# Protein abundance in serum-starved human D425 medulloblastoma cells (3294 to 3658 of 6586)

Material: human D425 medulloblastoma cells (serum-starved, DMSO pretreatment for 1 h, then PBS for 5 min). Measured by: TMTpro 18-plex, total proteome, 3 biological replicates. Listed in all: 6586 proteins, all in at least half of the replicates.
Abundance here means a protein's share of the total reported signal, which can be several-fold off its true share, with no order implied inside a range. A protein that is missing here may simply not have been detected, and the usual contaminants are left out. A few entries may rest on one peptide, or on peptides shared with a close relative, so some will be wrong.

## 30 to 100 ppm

| Gene | Name |
| --- | --- |
| ARHGAP12 | Rho GTPase-activating protein 12 |
| ASF1A | Histone chaperone ASF1A |
| ATM | Serine-protein kinase ATM |
| CDK4 | Cyclin-dependent kinase 4 |
| CDKAL1 | Threonylcarbamoyladenosine tRNA methylthiotransferase |
| CHM | Rab proteins geranylgeranyltransferase component A 1 |
| COG5 | Conserved oligomeric Golgi complex subunit 5 |
| CSNK1E | Casein kinase I isoform epsilon |
| DMD | Dystrophin |
| EIF1 | Eukaryotic translation initiation factor 1 |
| EOGT | EGF domain-specific O-linked N-acetylglucosamine transferase |
| F8A1 | 40-kDa huntingtin-associated protein |
| FBXO22 | F-box only protein 22 |
| FLAD1 | FAD synthase |
| GALE | UDP-glucose 4-epimerase |
| GCFC2 | Intron Large complex component GCFC2 |
| GMPPA | Mannose-1-phosphate guanylyltransferase regulatory subunit alpha |
| GNPAT | Dihydroxyacetone phosphate acyltransferase |
| GNPNAT1 | Glucosamine 6-phosphate N-acetyltransferase |
| HOMER2 | Homer protein homolog 2 |
| INTS11 | Integrator complex subunit 11 |
| IRF2BPL | Probable E3 ubiquitin-protein ligase IRF2BPL |
| ITCH | E3 ubiquitin-protein ligase Itchy homolog |
| LRRC41 | Leucine-rich repeat-containing protein 41 |
| MAGED1 | Melanoma-associated antigen D1 |
| MAP3K20 | Mitogen-activated protein kinase kinase kinase 20 |
| MAPKAPK2 | MAP kinase-activated protein kinase 2 |
| MGA | MAX gene-associated protein |
| MICAL3 | [F-actin]-monooxygenase MICAL3 |
| MIEN1 | Migration and invasion enhancer 1 |
| MOV10 | Helicase MOV-10 |
| MRPL34 | Large ribosomal subunit protein bL34m |
| NCOA6 | Nuclear receptor coactivator 6 |
| NDUFA11 | NADH dehydrogenase [ubiquinone] 1 alpha subcomplex subunit 11 |
| NDUFA3 | NADH dehydrogenase [ubiquinone] 1 alpha subcomplex subunit 3 |
| ORC4 | Origin recognition complex subunit 4 |
| P3H4 | Endoplasmic reticulum protein SC65 |
| PAPOLG | Poly(A) polymerase gamma |
| PMM2 | Phosphomannomutase 2 |
| PRCP | Lysosomal Pro-X carboxypeptidase |
| PRORP | Mitochondrial ribonuclease P catalytic subunit |
| PSME1 | Proteasome activator complex subunit 1 |
| RABEP1 | Rab GTPase-binding effector protein 1 |
| RALGPS2 | Ras-specific guanine nucleotide-releasing factor RalGPS2 |
| RBM15B | Putative RNA-binding protein 15B |
| RNGTT | mRNA-capping enzyme |
| RXRG | Retinoic acid receptor RXR-gamma |
| SBF1 | Myotubularin-related protein 5 |
| SCAF4 | SR-related and CTD-associated factor 4 |
| SETX | Probable helicase senataxin |
| SKP2 | S-phase kinase-associated protein 2 |
| SNRNP27 | U4/U6.U5 small nuclear ribonucleoprotein 27 kDa protein |
| STAT5B | Signal transducer and activator of transcription 5B |
| STRIP1 | Striatin-interacting protein 1 |
| TAF7 | Transcription initiation factor TFIID subunit 7 |
| TGFB1 | Transforming growth factor beta-1 proprotein |
| TMEM11 | Transmembrane protein 11, mitochondrial |
| TMEM230 | Transmembrane protein 230 |
| TRMT5 | tRNA (guanine(37)-N(1))-methyltransferase |
| UBE2D3 | Ubiquitin-conjugating enzyme E2 D3 |
| VPS52 | Vacuolar protein sorting-associated protein 52 homolog |
| WAC | WW domain-containing adapter protein with coiled-coil |
| ZNRD2 | Protein ZNRD2 |

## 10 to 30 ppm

| Gene | Protein name |
| --- | --- |
| AAMP | Angio-associated migratory cell protein |
| ACSL6 | Long-chain-fatty-acid--CoA ligase 6 |
| ADCYAP1R1 | Pituitary adenylate cyclase-activating polypeptide type I receptor |
| ADI1 | Acireductone dioxygenase |
| ADK | Adenosine kinase |
| AKTIP | AKT-interacting protein |
| AMPD3 | AMP deaminase 3 |
| ANAPC5 | Anaphase-promoting complex subunit 5 |
| ANKRD28 | Serine/threonine-protein phosphatase 6 regulatory ankyrin repeat subunit A |
| APOO | MICOS complex subunit MIC26 |
| APPL2 | DCC-interacting protein 13-beta |
| ARL3 | ADP-ribosylation factor-like protein 3 |
| ARL6IP6 | ADP-ribosylation factor-like protein 6-interacting protein 6 |
| ARNT | Aryl hydrocarbon receptor nuclear translocator |
| ASDURF | ASNSD1 upstream open reading frame protein |
| ASL | Argininosuccinate lyase |
| ATP1B1 | Sodium/potassium-transporting ATPase subunit beta-1 |
| ATP5F1D | ATP synthase F(1) complex subunit delta, mitochondrial |
| ATP6V0A2 | V-type proton ATPase 116 kDa subunit a 2 |
| ATP6V1D | V-type proton ATPase subunit D |
| ATXN3 | Ataxin-3 |
| BCAT2 | Branched-chain-amino-acid aminotransferase, mitochondrial |
| BCL2L1 | Bcl-2-like protein 1 |
| BCS1L | Mitochondrial chaperone BCS1 |
| BID | BH3-interacting domain death agonist |
| BLTP3A | Bridge-like lipid transfer protein family member 3A |
| BRD1 | Bromodomain-containing protein 1 |
| BRD8 | Bromodomain-containing protein 8 |
| BSDC1 | BSD domain-containing protein 1 |
| C17orf75 | Protein Njmu-R1 |
| C1orf52 | UPF0690 protein C1orf52 |
| CALCOCO2 | Calcium-binding and coiled-coil domain-containing protein 2 |
| CAND2 | Cullin-associated NEDD8-dissociated protein 2 |
| CASP3 | Caspase-3 |
| CASP6 | Caspase-6 |
| CCDC141 | Coiled-coil domain-containing protein 141 |
| CCDC88C | Protein Daple |
| CCZ1B | Vacuolar fusion protein CCZ1 homolog B |
| CDC23 | Cell division cycle protein 23 homolog |
| CDH8 | Cadherin-8 |
| CDK7 | Cyclin-dependent kinase 7 |
| CELF2 | CUGBP Elav-like family member 2 |
| CEMIP2 | Cell surface hyaluronidase CEMIP2 |
| CGN | Cingulin |
| CIAO1 | Probable cytosolic iron-sulfur protein assembly protein CIAO1 |
| CKAP2 | Cytoskeleton-associated protein 2 |
| CKS1B | Cyclin-dependent kinases regulatory subunit 1 |
| CLCN3 | H(+)/Cl(-) exchange transporter 3 |
| CLPTM1L | Lipid scramblase CLPTM1L |
| CLTB | Clathrin light chain B |
| CNOT6 | CCR4-NOT transcription complex subunit 6 |
| CNST | Consortin |
| COASY | Bifunctional coenzyme A synthase |
| COBL | Protein cordon-bleu |
| COG3 | Conserved oligomeric Golgi complex subunit 3 |
| COG7 | Conserved oligomeric Golgi complex subunit 7 |
| CORO1B | Coronin-1B |
| CRABP2 | Cellular retinoic acid-binding protein 2 |
| CUEDC2 | CUE domain-containing protein 2 |
| CWC25 | Pre-mRNA-splicing factor CWC25 homolog |
| D2HGDH | D-2-hydroxyglutarate dehydrogenase, mitochondrial |
| DAXX | Death domain-associated protein 6 |
| DCAF8 | DDB1- and CUL4-associated factor 8 |
| DCP1A | mRNA-decapping enzyme 1A |
| DCTD | Deoxycytidylate deaminase |
| DCTN3 | Dynactin subunit 3 |
| DNAJB4 | DnaJ homolog subfamily B member 4 |
| DNAJC19 | Mitochondrial import inner membrane translocase subunit TIM14 |
| DNAJC5 | DnaJ homolog subfamily C member 5 |
| DNPEP | Aspartyl aminopeptidase |
| DPCD | Protein DPCD |
| DPP7 | Dipeptidyl peptidase 2 |
| EHBP1 | EH domain-binding protein 1 |
| ELMOD2 | ELMO domain-containing protein 2 |
| EMC8 | ER membrane protein complex subunit 8 |
| ERG28 | Ergosterol biosynthetic protein 28 homolog |
| ERH | Enhancer of rudimentary homolog |
| ERI3 | ERI1 exoribonuclease 3 |
| FARS2 | Phenylalanine--tRNA ligase, mitochondrial |
| FLVCR1 | Choline/ethanolamine transporter FLVCR1 |
| FN3K | Fructosamine-3-kinase |
| FRYL | Protein furry homolog-like |
| FSAF1 | 40S small subunit processome assembly factor 1 |
| GAB1 | GRB2-associated-binding protein 1 |
| GAB2 | GRB2-associated-binding protein 2 |
| GATC | Glutamyl-tRNA(Gln) amidotransferase subunit C, mitochondrial |
| GFM2 | Ribosome-releasing factor 2, mitochondrial |
| GGACT | Gamma-glutamylaminecyclotransferase |
| GGH | Gamma-glutamyl hydrolase |
| GLA | Alpha-galactosidase A |
| GPALPP1 | GPALPP motifs-containing protein 1 |
| GPAT4 | Glycerol-3-phosphate acyltransferase 4 |
| GPSM1 | G-protein-signaling modulator 1 |
| GSK3A | Glycogen synthase kinase-3 alpha |
| GTPBP8 | GTP-binding protein 8 |
| HAUS4 | HAUS augmin-like complex subunit 4 |
| HAUS7 | HAUS augmin-like complex subunit 7 |
| HAX1 | HCLS1-associated protein X-1 |
| HDHD5 | Haloacid dehalogenase-like hydrolase domain-containing 5 |
| HEATR5B | HEAT repeat-containing protein 5B |
| HEATR6 | HEAT repeat-containing protein 6 |
| HIC2 | Hypermethylated in cancer 2 protein |
| HMG20B | SWI/SNF-related matrix-associated actin-dependent regulator of chromatin subfamily E member 1-related |
| HPCAL1 | Hippocalcin-like protein 1 |
| HRAS | GTPase HRas |
| IDH2 | Isocitrate dehydrogenase [NADP], mitochondrial |
| IDI1 | Isopentenyl-diphosphate Delta-isomerase 1 |
| IER3IP1 | Immediate early response 3-interacting protein 1 |
| IKBIP | Inhibitor of nuclear factor kappa-B kinase-interacting protein |
| IKBKB | Inhibitor of nuclear factor kappa-B kinase subunit beta |
| INTS1 | Integrator complex subunit 1 |
| INTS2 | Integrator complex subunit 2 |
| IPO11 | Importin-11 |
| IREB2 | Iron-responsive element-binding protein 2 |
| IRF3 | Interferon regulatory factor 3 |
| ISG20L2 | Interferon-stimulated 20 kDa exonuclease-like 2 |
| ITGA4 | Integrin alpha-4 |
| JMJD6 | Bifunctional arginine demethylase and lysyl-hydroxylase JMJD6 |
| JMY | Junction-mediating and -regulatory protein |
| KANK1 | KN motif and ankyrin repeat domain-containing protein 1 |
| KAT8 | Histone acetyltransferase KAT8 |
| KCTD12 | BTB/POZ domain-containing protein KCTD12 |
| L2HGDH | L-2-hydroxyglutarate dehydrogenase, mitochondrial |
| LIMS1 | LIM and senescent cell antigen-like-containing domain protein 1 |
| LRCH1 | Leucine-rich repeat and calponin homology domain-containing protein 1 |
| LRCH2 | Leucine-rich repeat and calponin homology domain-containing protein 2 |
| LSG1 | Large subunit GTPase 1 homolog |
| MACO1 | Macoilin |
| MAGEA1 | Melanoma-associated antigen 1 |
| MAGEA9 | Melanoma-associated antigen 9 |
| MANBAL | Protein MANBAL |
| MAPK8 | Mitogen-activated protein kinase 8 |
| MAPRE3 | Microtubule-associated protein RP/EB family member 3 |
| MARCHF5 | E3 ubiquitin-protein ligase MARCHF5 |
| MAU2 | MAU2 chromatid cohesion factor homolog |
| MAX | Protein max |
| MBOAT7 | Membrane-bound acylglycerophosphatidylinositol O-acyltransferase MBOAT7 |
| MCCC1 | Methylcrotonoyl-CoA carboxylase subunit alpha, mitochondrial |
| MCUR1 | Mitochondrial calcium uniporter regulator 1 |
| MED27 | Mediator of RNA polymerase II transcription subunit 27 |
| MEN1 | Menin |
| METTL2B | tRNA N(3)-cytidine methyltransferase METTL2B |
| METTL5 | rRNA N(6)-adenosine-methyltransferase METTL5 |
| MGAT2 | Alpha-1,6-mannosyl-glycoprotein 2-beta-N-acetylglucosaminyltransferase |
| MIF4GD | MIF4G domain-containing protein |
| MOB1B | MOB kinase activator 1B |
| MRPL57 | Large ribosomal subunit protein mL63 |
| MRPS12 | Small ribosomal subunit protein uS12m |
| MRPS18A | Large ribosomal subunit protein mL66 |
| MRPS34 | Small ribosomal subunit protein mS34 |
| MSH3 | DNA mismatch repair protein Msh3 |
| MSL1 | Male-specific lethal 1 homolog |
| MTF2 | Metal-response element-binding transcription factor 2 |
| MTFR1 | Mitochondrial fission regulator 1 |
| MTPAP | Poly(A) RNA polymerase, mitochondrial |
| NACC1 | Nucleus accumbens-associated protein 1 |
| NANP | N-acylneuraminate-9-phosphatase |
| NCOA3 | Nuclear receptor coactivator 3 |
| NDUFA5 | NADH dehydrogenase [ubiquinone] 1 alpha subcomplex subunit 5 |
| NDUFA6 | NADH dehydrogenase [ubiquinone] 1 alpha subcomplex subunit 6 |
| NDUFB10 | NADH dehydrogenase [ubiquinone] 1 beta subcomplex subunit 10 |
| NDUFB5 | NADH dehydrogenase [ubiquinone] 1 beta subcomplex subunit 5, mitochondrial |
| NEDD1 | Protein NEDD1 |
| NME3 | Nucleoside diphosphate kinase 3 |
| NOP9 | Nucleolar protein 9 |
| NPC2 | NPC intracellular cholesterol transporter 2 |
| NQO2 | Ribosyldihydronicotinamide dehydrogenase [quinone] |
| NR3C1 | Glucocorticoid receptor |
| NSMCE1 | Non-structural maintenance of chromosomes element 1 homolog |
| NSMCE2 | E3 SUMO-protein ligase NSE2 |
| NUDT12 | NAD-capped RNA hydrolase NUDT12 |
| NUP43 | Nucleoporin Nup43 |
| ORC3 | Origin recognition complex subunit 3 |
| ORC5 | Origin recognition complex subunit 5 |
| ORC6 | Origin recognition complex subunit 6 |
| PACS1 | Phosphofurin acidic cluster sorting protein 1 |
| PALLD | Palladin |
| PANK4 | 4'-phosphopantetheine phosphatase |
| PBX2 | Pre-B-cell leukemia transcription factor 2 |
| PCBD2 | Pterin-4-alpha-carbinolamine dehydratase 2 |
| PCF11 | Pre-mRNA cleavage complex 2 protein Pcf11 |
| PCYOX1 | Prenylcysteine oxidase 1 |
| PDE4DIP | Myomegalin |
| PDK3 | [Pyruvate dehydrogenase (acetyl-transferring)] kinase isozyme 3, mitochondrial |
| PDLIM3 | PDZ and LIM domain protein 3 |
| PDXP | Chronophin |
| PHF8 | Histone lysine demethylase PHF8 |
| PI4KB | Phosphatidylinositol 4-kinase beta |
| PIGT | GPI-anchor transamidase component PIGT |
| PIK3C3 | Phosphatidylinositol 3-kinase catalytic subunit type 3 |
| PIK3R2 | Phosphatidylinositol 3-kinase regulatory subunit beta |
| PIP4K2B | Phosphatidylinositol 5-phosphate 4-kinase type-2 beta |
| PLEKHA1 | Pleckstrin homology domain-containing family A member 1 |
| PLEKHA7 | Pleckstrin homology domain-containing family A member 7 |
| PMS1 | PMS1 protein homolog 1 |
| PMS2 | Mismatch repair endonuclease PMS2 |
| PNPLA4 | Patatin-like phospholipase domain-containing protein 4 |
| POGLUT1 | Protein O-glucosyltransferase 1 |
| POGLUT3 | Protein O-glucosyltransferase 3 |
| POLR2C | DNA-directed RNA polymerase II subunit RPB3 |
| POLR2G | DNA-directed RNA polymerase II subunit RPB7 |
| PPA2 | Inorganic pyrophosphatase 2, mitochondrial |
| PPFIBP2 | Liprin-beta-2 |
| PPP2R5E | Serine/threonine-protein phosphatase 2A 56 kDa regulatory subunit epsilon isoform |
| PPP4C | Serine/threonine-protein phosphatase 4 catalytic subunit |
| PPP4R3B | Serine/threonine-protein phosphatase 4 regulatory subunit 3B |
| PRC1 | Protein regulator of cytokinesis 1 |
| PRIM1 | DNA primase small subunit |
| PROSER2 | Proline and serine-rich protein 2 |
| PVR | Poliovirus receptor |
| RAB9A | Ras-related protein Rab-9A |
| RABGAP1L | Rab GTPase-activating protein 1-like, isoform 10 |
| RALBP1 | RalA-binding protein 1 |
| RAPGEF6 | Rap guanine nucleotide exchange factor 6 |
| RARS2 | Probable arginine--tRNA ligase, mitochondrial |
| RBM7 | RNA-binding protein 7 |
| RDH13 | Retinol dehydrogenase 13 |
| RETSAT | All-trans-retinol 13,14-reductase |
| RFTN1 | Raftlin |
| RFX5 | DNA-binding protein RFX5 |
| RHOT2 | Mitochondrial Rho GTPase 2 |
| RNF181 | E3 ubiquitin-protein ligase RNF181 |
| RP2 | Protein XRP2 |
| RPLP1 | Large ribosomal subunit protein P1 |
| RPS27L | Ribosomal protein eS27-like |
| RSRC1 | Serine/Arginine-related protein 53 |
| RUFY1 | RUN and FYVE domain-containing protein 1 |
| SALL1 | Sal-like protein 1 |
| SCPEP1 | Retinoid-inducible serine carboxypeptidase |
| SDK2 | Protein sidekick-2 |
| SF3B5 | Splicing factor 3B subunit 5 |
| SGF29 | SAGA-associated factor 29 |
| SH3GLB2 | Endophilin-B2 |
| SLC1A5 | Neutral amino acid transporter B(0) |
| SLC27A2 | Long-chain fatty acid transport protein 2 |
| SLC30A1 | Proton-coupled zinc antiporter SLC30A1 |
| SLC35A4 | SLC35A4 upstream open reading frame protein |
| SLC7A1 | High affinity cationic amino acid transporter 1 |
| SMG8 | Nonsense-mediated mRNA decay factor SMG8 |
| SMPD4 | Sphingomyelin phosphodiesterase 4 |
| SNF8 | Vacuolar-sorting protein SNF8 |
| SORL1 | Sortilin-related receptor |
| SOX5 | Transcription factor SOX-5 |
| SP1 | Transcription factor Sp1 |
| SPATS2 | Spermatogenesis-associated serine-rich protein 2 |
| SPG7 | Mitochondrial inner membrane m-AAA protease component paraplegin |
| SPOUT1 | 28S rRNA (uridine-N(3))-methyltransferase |
| SPTLC2 | Serine palmitoyltransferase 2 |
| SRXN1 | Sulfiredoxin-1 |
| STK3 | Serine/threonine-protein kinase 3 |
| STK4 | Serine/threonine-protein kinase 4 |
| STRN | Striatin |
| SYF2 | Pre-mRNA-splicing factor SYF2 |
| SYPL1 | Synaptophysin-like protein 1 |
| SZRD1 | SUZ RNA-binding domain-containing |
| TAF1 | Transcription initiation factor TFIID subunit 1 |
| TAOK2 | Serine/threonine-protein kinase TAO2 |
| TBC1D10B | TBC1 domain family member 10B |
| TERF2 | Telomeric repeat-binding factor 2 |
| THEM6 | Protein THEM6 |
| TMED4 | Transmembrane emp24 domain-containing protein 4 |
| TMEM168 | Transmembrane protein 168 |
| TMEM192 | Transmembrane protein 192 |
| TNPO3 | Transportin-3 |
| TOLLIP | Toll-interacting protein |
| TPM1 | Tropomyosin alpha-1 chain |
| TRAPPC11 | Trafficking protein particle complex subunit 11 |
| TRAPPC12 | Trafficking protein particle complex subunit 12 |
| TRAPPC9 | Trafficking protein particle complex subunit 9 |
| TSPAN6 | Tetraspanin-6 |
| TTC27 | Tetratricopeptide repeat protein 27 |
| TTC28 | Tetratricopeptide repeat protein 28 |
| TTC5 | Tetratricopeptide repeat protein 5 |
| TUBB6 | Tubulin beta-6 chain |
| TVP23B | Golgi apparatus membrane protein TVP23 homolog B |
| TYMS | Thymidylate synthase |
| UBE2D1 | Ubiquitin-conjugating enzyme E2 D1 |
| UBE2E2 | Ubiquitin-conjugating enzyme E2 E2 |
| UBE2S | Ubiquitin-conjugating enzyme E2 S |
| UBE2Z | Ubiquitin-conjugating enzyme E2 Z |
| UBR1 | E3 ubiquitin-protein ligase UBR1 |
| UBR3 | E3 ubiquitin-protein ligase UBR3 |
| UBXN6 | UBX domain-containing protein 6 |
| UFC1 | Ubiquitin-fold modifier-conjugating enzyme 1 |
| UNK | RING finger protein unkempt homolog |
| USP3 | Ubiquitin carboxyl-terminal hydrolase 3 |
| VCPIP1 | Deubiquitinating protein VCPIP1 |
| VEZT | Vezatin |
| VPS18 | Vacuolar protein sorting-associated protein 18 homolog |
| VPS41 | Vacuolar protein sorting-associated protein 41 homolog |
| XPO6 | Exportin-6 |
| XRCC1 | DNA repair protein XRCC1 |
| ZCCHC8 | Zinc finger CCHC domain-containing protein 8 |
| ZFAND5 | AN1-type zinc finger protein 5 |
| ZFAND6 | AN1-type zinc finger protein 6 |
| ZFC3H1 | Zinc finger C3H1 domain-containing protein |
| ZFYVE16 | Zinc finger FYVE domain-containing protein 16 |
| ZNF830 | Zinc finger protein 830 |
| ZNHIT2 | Zinc finger HIT domain-containing protein 2 |
| ZNHIT6 | Box C/D snoRNA protein 1 |
| ZW10 | Centromere/kinetochore protein zw10 homolog |
| ZWILCH | Protein zwilch homolog |